**Urine small molecules of male Swiss Webster mice colonized with a six-member defined gut community**

Germ-free adult male Swiss Webster mice were colonized for four weeks with six human gut bacteria, including Clostridium sporogenes, Bacteroides thetaiotaomicron, Edwardsiella tarda, Collinsella aerofaciens, Eubacterium rectale and Parabacteroides distasonis. Clostridium sporogenes reduces aromatic amino acids to products such as phenylpropionic acid, which the host can convert to hippuric acid. Urine metabolites were matched to authentic standards on reversed-phase chromatography in positive ion mode.

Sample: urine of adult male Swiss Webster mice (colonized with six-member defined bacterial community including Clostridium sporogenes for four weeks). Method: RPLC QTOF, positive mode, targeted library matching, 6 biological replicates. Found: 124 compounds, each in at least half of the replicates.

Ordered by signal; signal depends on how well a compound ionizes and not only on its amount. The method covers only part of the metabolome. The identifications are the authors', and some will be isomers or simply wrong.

Hippuric acid; Creatinine; Phenylacetylglycine; Isovalerylglycine; Creatine; Hexanoylglycine; Cinnamoylglycine; Xanthurenic acid; Betaine; Guanidinoacetic acid; Leucine or Norleucine; Choline; 3-Aminosalicylic acid; Methionine; N-Acetylglutamine; Allantoin; Pyroglutamic acid.
Pantothenic acid; N-Acetyltyrosine; Nicotinamide; N-(Indol-3-ylacetyl)alanine; Carnitine; Trigonelline; Taurine; Kynurenic acid; 5'-Methylthioadenosine; N-Acetylphenylalanine; 4-Guanidinobutanoic acid; N6,N6,N6-Trimethyllysine; 2-Methylbutyrylglycine; Phenylalanine; 1-Methylnicotinamide; Adenosine; Sphinganine.
N-Acetylleucine; Glutamine; N-Acetyllysine; MG 14:0; N,N-Dimethylglycine; Dihydrouracil; Tyrosine; 4-Acetamidobutanoic acid; 2-Methylhippuric acid; Uracil; Tiglylglycine; Urocanic acid; 4-Hydroxybenzaldehyde; N-Acetylglutamic acid; 3-Methylhistamine; 5-Hydroxytryptophan; 5-Aminopentanoic acid or Valine.
Lumichrome; 2-Hydroxypyridine; 3-Methylhistidine; 2-Methylglutaric acid; Suberic acid; Syringic acid; Arginine; Indolelactic acid; Homovanillic acid; Phenylacetic acid; Hydroxyadipic acid or 3-Hydroxy-3-methylglutaric acid; 4-Pyridoxic acid; 1-Methylguanidine; Methyl indole-3-acetate; Propionylglycine; N-Acetylmethionine; Mevalonolactone.
Tryptophan; 5-Hydroxymethyl-2-furancarboxylic acid; 4-Hydroxybenzoic acid; 2-Hydroxyphenylacetic acid; Cadaverine; Hexose phosphate; Hydroxyphenyllactic acid; Ferulic acid; Levulinic acid; Glycerophosphocholine; 3-Phenylpropionylglycine; 4-Aminophenol; 5-Hydroxyindole; 1-Aminocyclopropane-1-carboxylic acid; Asparagine; 1,6-Anhydroglucose; 4-Methylcatechol.
Cytosine; Spermidine; Adipic acid; Acetylcarnitine; 3-Hydroxy-2-methyl-4-pyrone; Carnosine; 5,6-Dihydrothymine; 2-(4-Hydroxyphenyl)propionic acid; AICAR; Lysine; 3-Methylglutaconic acid; Cystathionine; Alanine or Beta-Alanine or Sarcosine; Uridine; 4-Hydroxyphenylacetic acid; Suberylglycine; Imidazoleacetic acid.
N-Acetylneuraminic acid; Pyrogallol; O-Acetylserine; Indoxyl glucuronide; Cystine; Azelaic acid; CAR 3:0; N-Acetylaspartic acid; Ophthalmic acid; Agmatine; cAMP; N-Acetylputrescine; Deoxycarnitine; Guanosine; Hexosamine; Phosphocholine; Serine.
Octanoylglycine; Hypotaurine; Succinic acid: seen in 3 of 6; Nicotinuric acid; Erythritol or Threitol.

Hippuric acid ranks first, ahead of creatinine, and cinnamoylglycine is also prominent. Both are host glycine conjugates of microbially derived aromatic acids. N-(indol-3-ylacetyl)alanine, an amino acid conjugate of indoleacetic acid, also appears.